# Mus musculus Oxysterol-binding protein 1 (Osbp) [Q3B7Z2] (entries 1 to 198 of 396)

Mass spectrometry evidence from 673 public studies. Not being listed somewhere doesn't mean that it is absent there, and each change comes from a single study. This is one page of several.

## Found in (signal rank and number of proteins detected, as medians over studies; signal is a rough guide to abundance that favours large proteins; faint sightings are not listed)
- submandibular gland	no. 330 of 3900 (1 study)
- NSC-34 cells	no. 500 of 6300 (1 study)
- cortical astrocytes	no. 590 of 6500 (1 study)
- mini-oocytes	no. 640 of 6000 (1 study)
- liver sinusoidal endothelial cells	no. 730 of 6500 (1 study)
- cardiomyocytes	no. 620 of 3900 (2 studies, 500 to 740)
- sublingual gland	no. 620 of 3900 (1 study)
- lung fibroblasts	no. 850 of 7100 (1 study)
- thalamus	no. 1000 of 8800 (1 study)
- embryo head	no. 930 of 7400 (1 study)
- MutuDC cells	no. 880 of 6400 (1 study)
- diaphragm	no. 900 of 6100 (1 study)
- glomeruli	no. 1200 of 9700 (1 study)
- MH22a cells	no. 940 of 6300 (1 study)
- liver endothelial cells	no. 770 of 4100 (1 study)
- rectus femoris muscle	no. 650 of 2700 (1 study)
- colon epithelium (Mus musculus with Citrobacter rodentium)	no. 990 of 6300 (1 study)
- Paneth cells (Mus musculus with Salmonella enterica)	no. 850 of 4600 (1 study)
- Paneth cells	no. 850 of 4600 (1 study)
- lung adenocarcinoma cells	no. 940 of 5500 (1 study)
- N9 microglia	no. 1000 of 6300 (1 study)
- forebrain	no. 1100 of 7600 (1 study)
- ML-1 cells	no. 1100 of 7000 (1 study)
- nucleus pulposus	no. 870 of 4300 (1 study)
- right ventricle	no. 930 of 4800 (4 studies, 860 to 1500)
- colon epithelial cells	no. 930 of 4700 (5 studies, 760 to 1800)
- lens fiber cells	no. 660 of 2300 (1 study)
- spermatocytes	no. 1200 of 7000 (1 study)
- gastric epithelial cells	no. 940 of 4400 (1 study)
- oocytes	no. 860 of 3600 (4 studies, 750 to 1300)
- podocytes	no. 1100 of 5500 (2 studies, 750 to 1400)
- left ventricle	no. 1000 of 4700 (6 studies, 430 to 1500)
- pancreatic islets	no. 1100 of 5700 (6 studies, 830 to 1400)
- kidney medullary cells	no. 950 of 4200 (1 study)
- AML cells	no. 1100 of 5600 (1 study)
- spinal cord macrophages	no. 1400 of 8400 (1 study)
- colon (Mus musculus with Citrobacter rodentium)	no. 1100 of 4700 (1 study)
- brainstem	no. 1100 of 5000 (2 studies, 500 to 1700)
- reticulocytes	no. 690 of 2000 (1 study)
- lens	no. 870 of 3100 (2 studies, 640 to 1100)
- late 2-cell embryo	no. 1100 of 5200 (2 studies, 930 to 1300)
- muscle	no. 940 of 3500 (2 studies, 780 to 1100)
- skin fibroblasts	no. 1200 of 5400 (1 study)
- Th2 cells	no. 1400 of 7200 (2 studies, 940 to 1800)
- left atrium	no. 1200 of 5300 (2 studies, 980 to 1400)
- heart left ventricle	no. 880 of 2900 (7 studies, 520 to 1100)
- pancreas	no. 1400 of 7000 (3 studies, 540 to 1400)
- alveolar type 2 cells	no. 1000 of 3700 (1 study)
- lymph node T cells	no. 1400 of 7000 (1 study)
- thoracic aorta	no. 1500 of 7900 (1 study)
- right atrium	no. 1300 of 5500 (2 studies, 1100 to 1500)
- MIN6 cells	no. 1300 of 5600 (2 studies, 770 to 1800)
- intestinal crypts	no. 1000 of 3800 (2 studies, 820 to 1300)
- fibroblasts	no. 1400 of 6400 (2 studies, 930 to 1800)
- pericytes	no. 1200 of 5000 (1 study)
- MII oocytes	no. 1000 of 3800 (4 studies, 400 to 1800)
- heart	no. 1100 of 3800 (30 studies, middle half 750 to 1500)
- Ba/F3 cells	no. 1300 of 5300 (2 studies, 1200 to 1300)
- late 1-cell embryo	no. 1200 of 5200 (2 studies, 950 to 1500)
- superior mesenteric artery	no. 850 of 2400 (1 study)
- large intestine	no. 1500 of 7300 (1 study)
- skeletal muscle	no. 1100 of 3600 (13 studies, middle half 690 to 1400)
- distal colon	no. 1400 of 6000 (1 study)
- spinal cord stem cell cultures	no. 1200 of 4900 (1 study)
- LM3 cells	no. 1300 of 5800 (1 study)
- lung tumor	no. 1300 of 5000 (2 studies, 1000 to 1500)
- mast cells	no. 1500 of 6600 (1 study)
- B cells	no. 1400 of 6000 (3 studies, 960 to 1500)
- 1-cell embryo	no. 920 of 2500 (1 study)
- iKras PDAC cells	no. 1300 of 5100 (1 study)
- peritoneal mast cells	no. 1300 of 4700 (1 study)
- proximal colon	no. 1500 of 5900 (1 study)
- kidney glomerulus	no. 1800 of 8800 (1 study)
- ileum	no. 1500 of 6100 (1 study)
- full-grown oocytes	no. 1100 of 3200 (2 studies, 950 to 1200)
- peripheral nerve	no. 1000 of 2900 (1 study)
- embryonic fibroblasts	no. 1400 of 5500 (23 studies, middle half 1300 to 1800)
- morula	no. 1100 of 3300 (3 studies, 1000 to 1300)
- spinal cord neural stem cells	no. 1400 of 5400 (1 study)
- lung neutrophils	no. 1200 of 4000 (2 studies, 700 to 1800)
- prefrontal cortex	no. 1500 of 5600 (4 studies, 1100 to 1800)
- activated splenocytes	no. 1400 of 5000 (1 study)
- lineage-negative bone marrow cells	no. 1200 of 4000 (1 study)
- KPK cells	no. 1200 of 3700 (1 study)
- corpus callosum	no. 1400 of 5100 (2 studies, 1100 to 1700)
- extensor digitorum longus muscle	no. 1200 of 3400 (2 studies, 940 to 1400)
- bone marrow monocytes	no. 1300 of 4100 (1 study)
- ventral tegmental area	no. 1100 of 3200 (1 study)
- striatum	no. 1500 of 5400 (8 studies, middle half 1300 to 1700)
- small cell lung cancer cells	no. 1500 of 5700 (1 study)
- peritoneal exudate cells	no. 1400 of 4700 (1 study)
- blood basophils	no. 1200 of 3700 (1 study)
- tenocytes	no. 1600 of 6200 (1 study)
- colonic mucus	no. 800 of 1500 (1 study)
- ovary	no. 1700 of 6900 (2 studies, 1500 to 1900)
- bone marrow-derived dendritic cells	no. 1200 of 3200 (1 study)
- hippocampal neurons	no. 1800 of 7300 (2 studies, 1700 to 1900)
- kidney	no. 1600 of 5700 (21 studies, middle half 1400 to 1900)
- preosteoclasts	no. 1600 of 5600 (1 study)
- spleen	no. 1700 of 6300 (12 studies, middle half 1100 to 2200)
- neural stem cells	no. 1300 of 4000 (3 studies, 1000 to 2500)
- gastrocnemius muscle	no. 1300 of 3800 (4 studies, 1100 to 1700)
- spermatogonia	no. 1600 of 5900 (2 studies, 1400 to 1800)
- activated B cells	no. 1900 of 7800 (2 studies, 1600 to 2200)
- cerebral cortex	no. 1500 of 5000 (13 studies, middle half 1400 to 2200)
- heart infarct border zone	no. 1200 of 2900 (1 study)
- muscle-tendon junction	no. 1300 of 3400 (1 study)
- blood myeloid cells	no. 1700 of 6000 (1 study)
- natural killer cells	no. 1500 of 4600 (2 studies, 1000 to 1900)
- mIMCD-3 cells	no. 1500 of 5100 (2 studies, 1400 to 1700)
- frontal cortex	no. 1600 of 5400 (2 studies, 1200 to 2000)
- blood progenitor cells	no. 2000 of 8300 (1 study)
- small intestine	no. 1700 of 6000 (2 studies, 1500 to 1800)
- pancreatic cancer organoids	no. 1600 of 5100 (1 study)
- 4-cell embryo	no. 980 of 2000 (3 studies, 960 to 1000)
- spleen B cells	no. 1700 of 5900 (2 studies, 1500 to 1800)
- E0771 cells	no. 1700 of 6000 (1 study)
- alveolar macrophages	no. 1400 of 4000 (1 study)
- B16-F10 cells	no. 1900 of 7400 (1 study)
- adipose tissue	no. 1800 of 6500 (1 study)
- triceps brachii muscle	no. 990 of 2000 (1 study)
- Th17 cells	no. 1500 of 4600 (2 studies, 860 to 2100)
- cardiac outflow tract	no. 1800 of 6200 (1 study)
- bEnd.3 cells	no. 1600 of 5300 (2 studies, 1200 to 2000)
- bone marrow neutrophils	no. 1400 of 4000 (3 studies, 1000 to 2400)
- cortical neurons	no. 1700 of 5500 (7 studies, 1200 to 2100)
- hypothalamus	no. 1700 of 6000 (7 studies, 1100 to 3000)
- 2-cell embryo	no. 960 of 1800 (2 studies, 940 to 990)
- lung	no. 1700 of 5700 (18 studies, middle half 1300 to 1900)
- Y1 cells	no. 1300 of 3400 (1 study)
- LLC cells	no. 1700 of 5500 (1 study)
- cortex	no. 1500 of 4200 (3 studies, 1100 to 3000)
- nucleus accumbens	no. 1400 of 3600 (2 studies, 1200 to 1500)
- liver	no. 1600 of 5100 (76 studies, middle half 1300 to 2000)
- glomerular endothelial cells	no. 1400 of 4000 (1 study)
- soleus muscle	no. 1500 of 4500 (6 studies, 820 to 2000)
- glomerulus	no. 1700 of 5100 (4 studies, 1000 to 2200)
- intestinal organoids	no. 1600 of 4600 (3 studies, 1200 to 1900)
- thymus	no. 2100 of 7800 (3 studies, 1100 to 2300)
- cortical thymic epithelial cells	no. 1300 of 2900 (1 study)
- IMG microglial cells	no. 2100 of 7700 (2 studies, 1700 to 2500)
- cortico-hippocampal neurons	no. 1400 of 3800 (1 study)
- stomach	no. 2100 of 7700 (3 studies, 1300 to 2200)
- bone marrow inflammatory monocytes	no. 1900 of 6700 (1 study)
- paw skin	no. 2000 of 6900 (2 studies, 1700 to 2300)
- CD4+ T cells	no. 2000 of 7100 (7 studies, 1200 to 3800)
- skin	no. 1800 of 5400 (2 studies, 1200 to 2300)
- cultured microglia	no. 2000 of 7000 (1 study)
- cancer-associated fibroblasts	no. 1800 of 5500 (1 study)
- brain	no. 1700 of 5000 (43 studies, middle half 1200 to 2100)
- tendon	no. 1400 of 3600 (1 study)
- lacrimal gland	no. 920 of 1500 (1 study)
- tibialis anterior muscle	no. 1200 of 2500 (2 studies, 1100 to 1300)
- visceral adipose tissue	no. 2300 of 8700 (1 study)
- primary neurons	no. 2300 of 9200 (1 study)
- AML12 cells	no. 1600 of 4100 (3 studies, 1100 to 2000)
- hepatocytes	no. 2000 of 7100 (2 studies, 990 to 3100)
- astrocytes	no. 2000 of 6800 (2 studies, 1300 to 2800)
- pancreatic cancer cells	no. 2100 of 7100 (1 study)
- colon	no. 1500 of 3900 (9 studies, middle half 1300 to 1600)
- forepaw	no. 1500 of 3500 (1 study)
- flexor digitorum brevis muscle	no. 1000 of 1700 (1 study)
- mixed forebrain culture	no. 1400 of 3300 (1 study)
- inhibitory forebrain neurons	no. 1500 of 3800 (1 study)
- olfactory bulb	no. 1500 of 3600 (3 studies, 1200 to 1700)
- pancreatic epithelial cells	no. 1800 of 5400 (1 study)
- metaphase II oocytes	no. 1000 of 1600 (1 study)
- hippocampus	no. 1700 of 4500 (37 studies, middle half 1200 to 2000)
- cecum	no. 1700 of 4200 (1 study)
- 8-cell embryo	no. 1200 of 2400 (3 studies, 830 to 1300)
- femur	no. 2000 of 6200 (1 study)
- dorsal root ganglion	no. 2300 of 7900 (3 studies, 1200 to 2800)
- hepatoma cells	no. 2400 of 8600 (1 study)
- calvarial osteoblasts	no. 1800 of 4800 (1 study)
- Pfa1 cells	no. 1600 of 4100 (1 study)
- microglia	no. 1900 of 5600 (10 studies, middle half 1500 to 3400)
- bone marrow-derived macrophages	no. 1900 of 5600 (10 studies, middle half 1500 to 2100)
- C2C12 cells	no. 2000 of 6100 (2 studies)
- epididymal white adipose tissue	no. 1900 of 5500 (4 studies, 1300 to 3100)
- neural retina	no. 2100 of 6200 (2 studies, 1300 to 2800)
- oocytes and preimplantation embryos	no. 1300 of 2600 (1 study)
- intestine	no. 2300 of 7600 (3 studies, 1300 to 3200)
- abscess interface (Mus musculus with Staphylococcus aureus)	no. 1200 of 2200 (1 study)
- cortical neurons (Mus musculus with West Nile virus)	no. 1800 of 4800 (1 study)
- pelvis	no. 2100 of 6100 (1 study)
- bone marrow	no. 1800 of 4400 (4 studies, 1400 to 2600)
- neuroblastoma tumor	no. 2400 of 8200 (2 studies, 2400 to 2500)
- NIH-3T3 cells	no. 1900 of 5300 (6 studies, 1200 to 2200)
- C2C12 myoblasts	no. 1100 of 1700 (1 study)
- leukemia stem cells	no. 2100 of 6100 (2 studies, 1700 to 2500)
- spleen T cells	no. 1500 of 3300 (1 study)
- forearm bone	no. 2100 of 6400 (1 study)
- MEF cells	no. 1900 of 5100 (1 study)
- gonadal white adipocytes	no. 2300 of 7600 (1 study)
- cerebellum	no. 1800 of 4500 (10 studies, middle half 1500 to 2100)
- T cells	no. 2100 of 6100 (3 studies, 2000 to 2500)
- muscle stem cells	no. 2100 of 5900 (2 studies, 1600 to 2500)
- Hepa 1-6 cells	no. 2100 of 6100 (2 studies, 1500 to 2700)